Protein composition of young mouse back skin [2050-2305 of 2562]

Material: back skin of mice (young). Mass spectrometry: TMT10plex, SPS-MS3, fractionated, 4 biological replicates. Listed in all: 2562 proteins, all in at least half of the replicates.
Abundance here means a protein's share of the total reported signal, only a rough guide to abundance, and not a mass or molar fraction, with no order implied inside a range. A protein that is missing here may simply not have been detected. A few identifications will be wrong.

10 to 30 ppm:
• Abat [P61922]
• Abcb7 [Q61102]
• Abhd16a [Q9Z1Q2]
• Acad10 [Q8K370]
• Acox2 [Q9QXD1]
• Acp1 [Q9D358]
• Acsbg1 [Q99PU5]
• Acss2 [Q9QXG4]
• Adamtsl5 [D3Z689]
• Adi1 [Q99JT9]
• Aga [Q64191]
• Aldh1l1 [Q8R0Y6]
• Amdhd2 [Q8JZV7]
• Ano6 [Q6P9J9]
• Ap1m1 [P35585]
• Ap3d1 [O54774]
• Apbb1ip [Q8R5A3]
• Apeh [Q8R146]
• Apob [E9Q414]
• Arap1 [Q4LDD4]
• Arfip1 [G5E8V9]
• Arl2 [Q9D0J4]
• Armc10 [Q9D0L7]
• Arvcf [P98203]
• Atp6v0d1 [P51863]
• Atp6v1g1 [Q9CR51]
• Baiap2 [Q8BKX1]
• Bles03 [Q8VD62]
• Brd3/Brd4 [Q8K2F0]
• Brk1 [Q91VR8]
• C8a [Q8K182]
• Camsap3 [Q80VC9]
• Casp3 [P70677]
• Ccar1 [Q8CH18]
• Ccdc93 [Q7TQK5]
• Cd209b [Q8CJ91]
• Cd5l [Q9QWK4]
• Cdc42bpb [Q7TT50]
• Cdc5l [Q6A068]
• Cdh3 [P10287]
• Cdk5 [P49615]
• Celf2 [Q9Z0H4]
• Cetn2 [Q9R1K9]
• Ckmt2 [Q6P8J7]
• Clic3 [Q9D7P7]
• Clybl [Q8R4N0]
• Commd9 [Q8K2Q0]
• Cpe [Q00493]
• Cpq [Q9WVJ3]
• Cpsf7 [Q8BTV2]
• Crtap [Q9CYD3]
• Csk/Matk [P41241]
• Ctbs [Q8R242]
• Ctps1 [P70698]
• Ctr9 [Q62018]
• Cxadr [P97792]
• Cygb [Q9CX80]
• Cyp2b9/Cyp2b19/Cyp2b10 [P12790]
• Cyp4b1 [Q64462]
• Dctn4 [Q8CBY8]
• Ddx19a [Q61655]
• Ddx3y [Q62095]
• Dis3 [Q9CSH3]
• Dnajb6/Dnajb2 [O54946]
• Dnajc3 [Q91YW3]
• Dock1 [Q8BUR4]
• Dohh [Q99LN9]
• Drg1 [P32233]
• Dtx3l [Q3UIR3]
• Ece1 [Q4PZA2]
• Eif3f [Q9DCH4]
• Eif3h [Q91WK2]
• Eif4g2 [Q62448]
• Elovl4 [Q9EQC4]
• Emc1 [Q8C7X2]
• Eno2 [P17183]
• Erbin [Q80TH2]
• F11r [O88792]
• Fah [P35505]
• Fcgr2 [P08101]
• Fcgrt [Q61559]
• Fkbp8 [O35465]
• Frmd6 [Q8C0V9]
• Gale [Q8R059]
• Gamt [O35969]
• Gbe1 [Q9D6Y9]
• Gcdh [Q60759]
• Gfpt1 [P47856]
• Gid8 [Q9D7M1]
• Gk5 [Q8BX05]
• Gm2a [Q60648]
• Gng2 [P63213]
• Gnpda2 [Q9CRC9]
• Gorasp2 [Q99JX3]
• Gpc4 [P51655]
• Gphn [Q8BUV3]
• Gsr [P47791]
• Gsta3/Gsta2/Gsta1 [P30115]
• Gtpbp1 [O08582]
• H2-Ab1 [P14483]
• Hexa [P29416]
• Hip1r [Q9JKY5]
• Hmgcs2 [P54869]
• Hnrnph3 [D3YWT1]
• Hrnr [Q8VHD8]
• Htatip2 [Q9Z2G9]
• Htra2 [Q9JIY5]
• Ighv9-4 [A0A075B5S9]
• Ik [Q9Z1M8]
• Impdh2 [P24547]
• Inmt [P40936]
• Ipo5 [Q8BKC5]
• Ipo9 [Q91YE6]
• Irf2bpl [Q8K3X4]
• Itih5 [Q8BJD1]
• Kcnab2 [P62482]
• Kdm1a [Q6ZQ88]
• Krt82 [Q99M74]
• Lancl2 [Q9JJK2]
• Lgmn [O89017]
• Lipe [P54310]
• Llgl1 [Q80Y17]
• Lrrc57 [Q9D1G5]
• Lrrfip1 [Q3UZ39]
• Ly6c2/Ly6c1 [P0CW03]
• Lyn [P25911]
• Macrod1 [Q922B1]
• Map2k4 [P47809]
• Mapkapk2 [P49138]
• Mark2 [Q05512]
• Matn2 [O08746]
• Mbd2 [Q9Z2E1]
• Mbd3 [Q9Z2D8]
• Mcm2 [P97310]
• Mcm5 [P49718]
• Memo1 [Q91VH6]
• Metap1 [Q8BP48]
• Mical1 [Q8VDP3]
• Micall1 [Q8BGT6]
• Mrrf [Q9D6S7]
• Mtor [Q9JLN9]
• Mtrex [Q9CZU3]
• Mxra7 [Q9CZH7]
• Mybpc2 [Q5XKE0]
• Myg1 [Q9JK81]
• Naa25 [Q8BWZ3]
• Naalad2 [Q9CZR2]
• Nagk [Q9QZ08]
• Napg [Q9CWZ7]
• Ndufa2 [Q9CQ75]
• Nenf [Q9CQ45]
• Nhp2 [Q9CRB2]
• Nisch [Q80TM9]
• Nlrx1 [Q3TL44]
• Nqo1 [Q64669]
• Nup93 [Q8BJ71]
• Osbpl8 [B9EJ86]
• P01636 (Ig kappa chain V-V region MOPC 149)
• Paf1 [Q8K2T8]
• Pafah1b3 [Q61205]
• Pcyt1a/Pcyt1b [P49586]
• Pdlim3 [O70209]
• Pdzd11 [Q9CZG9]
• Pepd [Q11136]
• Pglyrp2 [Q8VCS0]
• Pgm2 [Q7TSV4]
• Pgm5 [Q8BZF8]
• Pip4k2a [O70172]
• Pir [Q9D711]
• Plbd2 [Q3TCN2]
• Pon3 [Q62087]
• Ppa2 [Q91VM9]
• Ppfibp2 [O35711]
• Ppme1 [Q8BVQ5]
• Ppp1r9b [Q6R891]
• Ppp6c [Q9CQR6]
• Prkca [P20444]
• Prmt1 [Q9JIF0]
• Psmb9 [P28076]
• Psph [Q99LS3]
• Ptgr2 [Q8VDQ1]
• Ptpn23 [Q6PB44]
• Ptpra [P18052]
• QNG1 [G3X8U3]
• Rab35 [Q6PHN9]
• Rab3d/Rab3c [P35276]
• Rabgef1 [Q9JM13]
• Rad21 [Q61550]
• Rad50 [P70388]
• Rae1 [Q8C570]
• Rbm28 [Q8CGC6]
• Rhot1 [Q8BG51]
• Rida [P52760]
• Rmdn1 [Q9DCV4]
• Rnmt [Q9D0L8]
• Rock1 [P70335]
• Rpa3 [Q9CQ71]
• Rpia [P47968]
• Sap18 [O55128]
• Sccpdh [Q8R127]
• Scrib [Q80U72]
• Sec11a [Q9R0P6]
• Sec24b [Q80ZX0]
• Sec24c [A0A286YDI8]
• Seh1l [Q8R2U0]
• Selenom [Q8VHC3]
• Septin10 [Q8C650]
• Sf1 [Q64213]
• Sh3bgrl2 [Q8BG73]
• Sh3kbp1 [Q8R550]
• Slc27a6 [E9Q9W4]
• Smarca2 [Q6DIC0]
• Smarca4 [Q3TKT4]
• Snap23 [O09044]
• Spta1 [P08032]
• Sptlc1 [O35704]
• Srp14 [P16254]
• Srp68 [Q8BMA6]
• Stk38 [Q91VJ4]
• Stub1 [Q9WUD1]
• Stx5 [Q8K1E0]
• Stx8 [O88983]
• Supt6h [Q62383]
• Tacc2 [Q9JJG0]
• Tbc1d15 [Q9CXF4]
• Tbc1d5 [Q80XQ2]
• Tbl1xr1/Tbl1x [Q8BHJ5]
• Tex264 [E9Q137]
• Tfg [Q9Z1A1]
• Thbs3 [Q05895]
• Tial1 [P70318]
• Tmed3 [Q78IS1]
• Tmem87a [Q8BXN9]
• Tmx3 [Q8BXZ1]
• Tom1 [O88746]
• Tom1l2 [Q5SRX1]
• Tpm3 [E9Q7Q3]
• Tpp1 [O89023]
• Tra2a [Q6PFR5]
• Tra2b [P62996]
• Trex2 [Q9R1A9]
• Trip11 [E9Q512]
• Trip12 [G5E870]
• Trmt112 [Q9DCG9]
• Tuba1c [P68373]
• Tubb3 [Q9ERD7]
• Ube2d2/Ube2d3/Ube2d2b/… [P62838]
• Ubqln2 [Q9QZM0]
• Use1 [Q9CQ56]
• Vasp [P70460]
• Vbp1 [P61759]
• Vps16 [Q920Q4]
• Vti1b [O88384]
• Wasl [Q91YD9]
• Xpo5 [Q924C1]
• Yme1l1 [O88967]